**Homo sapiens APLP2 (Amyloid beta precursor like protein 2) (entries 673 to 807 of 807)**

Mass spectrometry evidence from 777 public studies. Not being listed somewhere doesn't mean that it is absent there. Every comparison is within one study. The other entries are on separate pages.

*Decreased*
* chronic granulomatous disease vs healthy, in purified blood neutrophil granulocytes from humans: 3.8-fold (n=5)
* 7 days storage vs immediate processing, citrate tube, in large extracellular vesicles isolated from blood plasma of healthy adults: quantified only in Citrate 0 d (n=3)
* prototypic OROV BeAn infection vs mock, in brain organoids derived from human induced pluripotent stem cells: quantified only in Mock (n=3)
* novel reassortant OROV infection vs mock, in brain organoids derived from human induced pluripotent stem cells: quantified only in Mock (n=3)
* SARS-CoV-2 infection (24 h) vs mock, in human Calu-3 cells: 2.4-fold (n=3)
* alpha variant SARS-CoV-2 (7 days) vs not infected, in human Calu-3 lung adenocarcinoma cells: 1.3-fold (n=3)
* development group (neonates and infants) vs children and adults, in brain microvessels isolated from post-mortem human cortex: 1.9-fold (n=10)
* day 25 vs day 0 of differentiation, in human cerebral organoids derived from stem cells: 1.5-fold (n=4)
* day 43 vs day 0 of differentiation, in human cerebral organoids derived from stem cells: 1.6-fold (n=4)
* day 70 vs day 0 of differentiation, in human cerebral organoids derived from stem cells: 1.5-fold (n=4)
* L37AY40A mutant anastellin (30 µM, 24 h) vs untreated, in conditioned basal media from primary human coronary artery smooth muscle cells: quantified only in control (n=3)
* leader vs follower subpopulation, in conditioned medium of human H1299 leader subpopulation cells vs conditioned medium of human H1299 follower subpopulation cells: 2.6-fold (n=4)
* orthochromatic stage vs polychromatophilic stage, in FACS-sorted erythroid cells from in vitro differentiation of human CD34+ hematopoietic stem and progenitor cells: 1.9-fold (n=4)
* BI03058451 (1 µM, 24 h) vs DMSO, in human HEK293 cells: 2.8-fold (n=3)
* cycloheximide (100 µg/ml, 24 h) vs DMSO, in human HEK293 cells: 2.7-fold (n=3)
* CC-885 (1 µM, 24 h) vs DMSO, in human HEK293 cells: 2.5-fold (n=3)
* COX6B1 knockout vs wild type, in human HEK293 cells: 2.5-fold (n=3)
* SDHA knockout vs control, in human HEK293 cells: 2.2-fold (n=3)
* hypoxia (1% O2, 1 week) vs normoxia (21% O2), in human HEK293 wild-type cells: 1.7-fold (n=3)
* doxycycline-induced SPG7 E409Q vs uninduced (DMSO), in human HEK cells with inducible His-tagged SPG7: 1.8-fold (n=5)
* serum-free substitute vs fetal bovine serum at seeding, 3 weeks culture, in 3D spheroids of primary human hepatocytes: 2.9-fold (n=4)
* diclofenac vs DMSO vehicle, in human HepG2 hepatoma cells: 1.6-fold (n=3)
* monkeypox virus infection (12 h) vs mock infection (12 h), in human HFF-1 foreskin fibroblast cells: 1.9-fold (n=5)
* vaccinia virus 12 h vs 18 h mock, in human HFFF-TERT fibroblasts: 1.9-fold (n=3)
* vaccinia virus 18 h vs 18 h mock, in human HFFF-TERT fibroblasts: 2-fold (n=3)
* narciclasine (24 h) vs DMSO, in human HMC3 microglial cells: 2.5-fold (n=3)
* MERS-CoV infection (24 h) vs mock, in human Huh7 hepatoma cells: 2-fold (n=3)
* dengue virus 2 infection vs mock, in empty-vector control cells, in human Huh7.5 hepatoma cells transduced with lentivirus: 6.4-fold (n=5)
* replicative senescent vs proliferative, both ATP-supplemented, in NP-40-insoluble fraction of human IMR90 lung fibroblasts: 2-fold (n=4)
* replicative senescent vs proliferative, both ATP-supplemented, in NP-40-soluble fraction of human IMR90 lung fibroblasts: 1.8-fold (n=4)
* Inflachromene (5 days) vs untreated, in proliferative early-passage human IMR90 lung fibroblasts: 1.7-fold (n=3)
* hydrogen peroxide (2 h, lysed 24 h later) vs untreated, in proliferative early-passage human IMR90 lung fibroblasts: 2.4-fold (n=3)
* day 1 vs day 0 of neuronal differentiation, in H9 human embryonic stem cells differentiating into induced neurons by NGN2 induction: 1.6-fold (n=2)
* day 2 vs day 0 of neuronal differentiation, in H9 human embryonic stem cells differentiating into induced neurons by NGN2 induction: 2.2-fold (n=2)
* day 4 vs day 0 of neuronal differentiation, in H9 human embryonic stem cells differentiating into induced neurons by NGN2 induction: 3.7-fold (n=2)
* day 6 vs day 0 of neuronal differentiation, in H9 human embryonic stem cells differentiating into induced neurons by NGN2 induction: 3.6-fold (n=2); this study has 3 more such comparisons
* day 7 of neuronal induction vs undifferentiated iPSCs, in human iPSC-derived cells carrying doxycycline-inducible NGN2, cultured feeder-free: 2.2-fold (n=3)
* day 14 of neuronal induction vs undifferentiated iPSCs, in human iPSC-derived cells carrying doxycycline-inducible NGN2, cultured feeder-free: 1.8-fold (n=3)
* TNFα and IL-1β stimulation (14 days) vs unstimulated, in small extracellular vesicles from the supernatant of human iPSC-derived astrocytes: 2.4-fold (n=5)
* day 3 of neuronal differentiation vs undifferentiated iPSCs, in human KOLF2.1J iPSCs differentiated into neurons in culture: 3.7-fold (n=5)
* HSV-1 (MOI 1, 5 days) vs mock infection, in human iPSC-derived (KOLF2.1J) neurons differentiated for 21 days: 1.8-fold (n=3)
* erdafitinib-resistant vs parental, in human JMSU1 bladder cancer cells: 1.7-fold (n=3)
* pitavastatin plus GGPP vs pitavastatin alone, in BRAF-inhibitor resistant cells, in human K029A melanoma cells: 2.6-fold (n=3)
* imatinib-resistant ImR vs parental K562, both drug-free, in human K562 chronic myeloid leukemia cells and their imatinib-resistant derivative ImR: 1.8-fold (n=4)
* TGF-β1 (96 h) vs untreated, in culture medium of human kidney PDGFRβ+ mesenchymal cells: 1.4-fold (n=3)
* differentiation day 1 (24 h) vs proliferating myoblasts (day -1), in immortalized human KM155C25 skeletal muscle satellite cells: 1.4-fold (n=3)
* differentiation day 2 (48 h) vs proliferating myoblasts (day -1), in immortalized human KM155C25 skeletal muscle satellite cells: 1.7-fold (n=3)
* differentiation day 3 (72 h) vs proliferating myoblasts (day -1), in immortalized human KM155C25 skeletal muscle satellite cells: 1.3-fold (n=3)
* LNCaP prostate cancer cells vs benign RWPE-1 cells, both in MEM, in human LNCaP prostate cancer cells vs human RWPE-1 benign prostate epithelial cells: 2.1-fold (n=3)
* compound T (48 h) vs DMSO, in human LNCaP cells: 2.3-fold (n=3)
* 25% cell-free amniotic fluid vs serum-free medium alone, in human LX2 hepatic stellate cells: 1.5-fold (n=3)
* 25% cell-free amniotic fluid vs none, both with TGFb, in human LX2 hepatic stellate cells: 1.5-fold (n=3)
* palbociclib (7 days) vs DMSO, in serum-free culture medium of human MDA-MB-231 breast cancer cells: 1.5-fold (n=3)
* Melbourne Medium vs conventional DMEM, both in 2D culture, in human MDA-MB-231 breast cancer cells: 3.8-fold (n=4)
* actinomycin D (18 h) vs untreated, in human MDA-MB-231 breast cancer cells: 1.6-fold (n=5)
* Plasmax vs DMEM culture medium, in human MDA-MB-231BR breast cancer cells: quantified only in DMEM (n=3)
* vvDD-IL15 vaccinia virus infection vs mock, in human PANC-1 pancreatic carcinoma cells: 1.4-fold (n=4)
* vvDD-IL2 vaccinia virus infection vs mock, in human PANC-1 pancreatic carcinoma cells: 1.5-fold (n=4)
* 5 uM brequinar (7 days) vs DMSO, in human PaTu-8902 pancreatic cancer cells: 1.7-fold (n=3)
* cisplatin-induced drug-resistant cells vs parental, in single human PC3 prostate cancer cells: 2.5-fold (n=72)
* diclofenac (6 h) vs untreated, in primary human hepatocytes in culture: 1.6-fold (n=3)
* STAU1 knockdown vs control, in human RD embryonal rhabdomyosarcoma cells: 2-fold (n=3)
* day 3 vs day 0 of neuronal induction, 3D culture, in human ReNcell neural stem cells differentiated into neurons: 1.7-fold (n=2)
* day 8 vs day 0 of neuronal induction, 3D culture, in human ReNcell neural stem cells differentiated into neurons: 1.9-fold (n=2)
* day 18 vs day 0 of neuronal induction, 3D culture, in human ReNcell neural stem cells differentiated into neurons: 2-fold (n=2)
* 12 h after enzymatic dissociation vs undissociated monolayer, in human induced pluripotent stem cell-derived retinal pigment epithelium monolayers: 1.5-fold (n=3)
* 48 h after enzymatic dissociation vs undissociated monolayer, in human induced pluripotent stem cell-derived retinal pigment epithelium monolayers: 1.3-fold (n=3)
* TNF plus cycloheximide (4 h) vs before treatment, in culture supernatant of human THP-1 cells: 1.6-fold (n=4)
* TNF plus cycloheximide (24 h) vs before treatment, in culture supernatant of human THP-1 cells: 4.3-fold (n=4)
* MVA infection (4 h) vs mock-infected (4 h), in PMA-differentiated human THP-1 macrophages: 3.3-fold (n=2)
* MVA infection (12 h) vs mock-infected (12 h), in PMA-differentiated human THP-1 macrophages: 5.4-fold (n=2)
* MVA infection with cytosine arabinoside (12 h) vs mock-infected (12 h), in PMA-differentiated human THP-1 macrophages: 5.1-fold (n=2)
* heat-inactivated MVA (12 h) vs mock-infected (12 h), in PMA-differentiated human THP-1 macrophages: 1.9-fold (n=2)
* LPS + IFNγ (48 h) vs PBS control, in PMA-differentiated human THP-1 macrophages: 4.6-fold (n=4)
* TNF plus Smac mimetic plus IDN-6556 (7 h) vs untreated, in culture supernatant of human U937 cells: 10-fold (n=4)
* IDN-6556 added to TNF plus Smac mimetic (7 h), in culture supernatant of human U937 cells: 4.6-fold (n=4)
* recipients 4 weeks after transplantation vs donors before transplantation, in urine of people in living kidney transplantation: 2.7-fold (n=23)
* proliferative diabetic retinopathy vs idiopathic epiretinal membrane, in vitreous humor of patients undergoing vitrectomy, depleted of abundant proteins: 3.3-fold (n=4)
* proliferative diabetic retinopathy vs age-related macular degeneration, in vitreous humor of patients undergoing vitrectomy, depleted of abundant proteins: 3.9-fold (n=3)

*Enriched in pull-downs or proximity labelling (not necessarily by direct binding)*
* AHA-labeled newly synthesized protein enrichment vs methionine-only negative control, both untreated, in newly synthesized proteins enriched by click chemistry from culture medium of human A375 melanoma cells: quantified only in AHA control (n=4)
* HA lysosome IP vs FLAG control IP, both mepazine-treated, in lysosome immunoprecipitates (LysoIP, HA-tagged) from patient-derived glioblastoma stem-like cells vs FLAG-tag control immunoprecipitates from patient-derived glioblastoma stem-like cells: quantified only in HA mepazine (n=4)
* TMEM192-3xHA vs TMEM192-2xFLAG IP, in parental cells, in lysosome immunoprecipitations from human 293T cells expressing tagged TMEM192: 7.7-fold (n=4)
* TMEM192-3xHA vs TMEM192-2xFLAG IP, in TECPR2 mutant cells, in lysosome immunoprecipitations from human 293T cells expressing tagged TMEM192: 3.7-fold (n=4)
* biotinylated glycoproteins vs non-biotinylated background, TECPR2 mutant cells, in cell surface of human 293T cells: 43-fold (n=4)
* ARL6IP1 homodimer (V1-ARL6IP1/V2-ARL6IP1) pull-down vs Venus control, in GFP-Trap pull-downs from human HEK293T cells transiently expressing split-Venus constructs: quantified only in ARL6IP1 homodimer (n=3)
* endosome APEX2 (2xFYVE) vs cytosolic APEX2 (NES), in streptavidin pull-downs of APEX2-biotinylated proteins from human HEK293T cells: 6.5-fold (n=3)
* lysosomal APEX2 (LAMP1) vs cytosolic APEX2 (NES), in streptavidin pull-downs of APEX2-biotinylated proteins from human HEK293T cells: 5.3-fold (n=3)
* late endosome/lysosome APEX2 (LAMTOR1) vs cytosolic APEX2 (NES), in streptavidin pull-downs of APEX2-biotinylated proteins from human HEK293T cells: 6.8-fold (n=3)
* GPER1-APEX2 proximity labelling vs APEX2-NES control, in streptavidin pull-downs of biotinylated proteins from human HEK293T cells transiently expressing APEX2 fusion proteins: 5.7-fold (n=3)
* GPER1-APEX2 with estradiol vs APEX2-NES control, in streptavidin pull-downs of biotinylated proteins from human HEK293T cells transiently expressing APEX2 fusion proteins: 3.7-fold (n=3)
* PLD3-FLAG pull-down vs untagged PLD3 control, in anti-FLAG pull-downs from human HEK293T cells co-expressing PLD3 and FICD: quantified only in PLD3-FLAG bait (n=3)
* TurboID-TMEM120A vs TurboID-NES, in streptavidin pull-downs from ER membrane fractions of human HEK293T cells treated with oleic acid: 11-fold (n=3)
* wild-type envelope pull-down vs control pull-down, in anti-FLAG pull-downs from human Huh7 cells expressing FLAG-tagged dengue virus envelope protein: quantified only in Huh7 WT E (n=3)
* E273T envelope pull-down vs control pull-down, in anti-FLAG pull-downs from human Huh7 cells expressing FLAG-tagged dengue virus envelope protein: quantified only in Huh7 E273T (n=3)
* Ac4GalNAz-labelled pull-down vs vehicle (DMSO) pull-down, in streptavidin pull-downs of newly synthesized extracellular matrix proteins from human NCI-H358 lung carcinoma cells grown in decellularized rat lung scaffolds: 11-fold (n=3)
* Ac4GalNAz-labelled pull-down vs vehicle (DMSO) pull-down, in streptavidin pull-downs of newly synthesized extracellular matrix proteins from human NCI-H358 lung carcinoma cell tumoroids: 4.7-fold (n=4)
* endocytosed biotinylated capture vs control capture, hypoxia, in streptavidin pull-downs from patient-derived glioblastoma culture U3047MG: quantified only in Endocytosed hypoxia (n=3)
* HILPDA-TurboID pull-down vs NES-TurboID pull-down, in streptavidin pull-downs from human RCC4 clear cell renal carcinoma cells expressing TurboID fusions: quantified only in HILPDA bait (n=2)
* mouse anti-ITM2B pull-down vs mouse IgG control, in anti-ITM2B immunoprecipitates from post-mortem human retina: 63-fold (n=3, technical repeats)
* Rab3b-APEX2 pull-down vs NES-APEX2 pull-down, in streptavidin pull-downs of biotinylated proteins from human umbilical vein endothelial cells (HUVEC): 3.1-fold (n=3)

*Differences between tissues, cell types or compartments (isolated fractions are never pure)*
* embryonal carcinoma cells vs foreskin fibroblasts, in Homo sapiens: quantified only in Fibroblasts (n=3)
* late vs early endosomes, infected without amphotericin B, in Homo sapiens A549 cells: 2.8-fold lower (n=3)
* primary adipocytes vs stromal vascular fraction, in Homo sapiens: 1.7-fold higher (n=7)
* anion exchange late peak vs early peak, in guanidine-HCl extracts of thoracic aortic aneurysm tissue from patients: 30-fold higher (n=3)
* anion exchange late peak vs protein extract, in guanidine-HCl extracts of thoracic aortic aneurysm tissue from patients: 5.8-fold higher (n=4)
* blood outgrowth endothelial cells vs umbilical vein endothelial cells, both untreated, in Homo sapiens: 2.5-fold higher (n=3)
* density fraction 4 (endo-lysosomal-enriched EVs) vs fraction 1 (plasma membrane-enriched EVs), in extracellular vesicles isolated by density gradient from postmortem brain tissue of individuals with Alzheimer's disease: 2.4-fold higher (n=8)
* density fraction 7 (mitochondria-enriched EVs) vs fraction 4 (endo-lysosomal-enriched EVs), in extracellular vesicles isolated by density gradient from postmortem brain tissue of individuals with Alzheimer's disease: 2.4-fold lower (n=8)
* membrane/organelle fraction vs cytosol, resting cells, in Homo sapiens CD4+ T cells: 3.9-fold higher (n=3)
* isolated cerebral vessels vs bulk cortical tissue, in cortical brain tissue of healthy adult humans: 2.5-fold lower (n=4)
* extracellular vesicles vs input CSF, in Homo sapiens cerebrospinal fluid: 7.3-fold lower (n=2, technical repeats)
* exomeres vs extracellular vesicle pellet, 2D culture, in conditioned medium of human DiFi colorectal cancer cells: 19-fold higher (n=3)
* supermeres vs extracellular vesicle pellet, 2D culture, in conditioned medium of human DiFi colorectal cancer cells: 25-fold higher (n=3)
* supermeres vs extracellular vesicle pellet, 3D culture, in conditioned medium of human DiFi colorectal cancer cells: 3.6-fold higher (n=3)
* embryonic stem cells vs foreskin fibroblasts, in Homo sapiens: 3.5-fold lower (n=3)
* fibroblasts vs iPSCs, in Homo sapiens: 1.4-fold lower (n=3)
* immortalized HCMEC/D3 cells vs primary HBMVEC, in Homo sapiens: 1.8-fold lower (n=3)
* HCT116 vs HCT15 cells, both with BSA vehicle, in Homo sapiens: 3-fold lower (n=6)
* microsomes vs cell lysate, in human HEK293T cells expressing cleavable epitope-tagged REEP5: 3.1-fold higher (n=3)
* microsomes vs cell lysate, in human HEK293T cells expressing cleavable epitope-tagged SEC61b: 1.9-fold higher (n=3)
* HepG2 cells vs PH5CH hepatocytes, in Homo sapiens: 7.9-fold higher (n=3)
* HLE cells vs PH5CH hepatocytes, in Homo sapiens: 3.4-fold higher (n=3)
* HT-29 cells vs iPSCs, in Homo sapiens: 1.5-fold higher (n=3)
* Huh-7 Lunet hepatoma cells vs HEK293 cells, in Homo sapiens: quantified only in Huh-7 Lunet (n=4)
* HUVECs vs iPSCs, in Homo sapiens: 1.6-fold higher (n=3)
* hiPS cells vs HEK293 cells, both carrying inducible KRAB-dCas9, in Homo sapiens: 3-fold higher (n=3)
* RKO cells vs iPSCs, in Homo sapiens: 1.7-fold lower (n=3)
* whole adipose tissue vs stromal vascular fraction, in Homo sapiens: 1.9-fold higher (n=7)

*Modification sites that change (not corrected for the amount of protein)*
* K756 ubiquitination (GlyGly-Lys) (Q06481): SARS-CoV-2 infection (24 h) vs mock, in human A549-ACE2 cells: 2.2-fold lower (n=4)
* K756 ubiquitination (diGly remnant on lysine) (Q06481): CCNF knockout vs wild type, in human SH-SY5Y cells: 1.6-fold higher (n=4)
* S211 phosphorylation (Q06481): LB-100 (4 µM, 12 h) vs untreated, in human SW-480 colorectal adenocarcinoma cells: 1.7-fold lower (n=4)
* S213 and/or Y233 phosphorylation (Q06481): LB-100 (4 µM, 12 h) vs untreated, in human SW-480 colorectal adenocarcinoma cells: 1.8-fold lower (n=4)
* Y233 and/or Y236 phosphorylation (Q06481): imatinib-resistant ImR vs parental K562, both drug-free, in human K562 chronic myeloid leukemia cells and their imatinib-resistant derivative ImR: 3.3-fold lower (n=4)
* Y750 phosphorylation (Q06481): DYRK1A(WT)-SFB overexpression vs parental, in human RPE-1 retinal pigment epithelial cells: 1.6-fold higher (n=4)
* Y750 phosphorylation (Q06481): kinase-dead DYRK1A(K188R)-SFB vs wild-type DYRK1A-SFB overexpression, in human RPE-1 retinal pigment epithelial cells: 1.5-fold lower (n=4)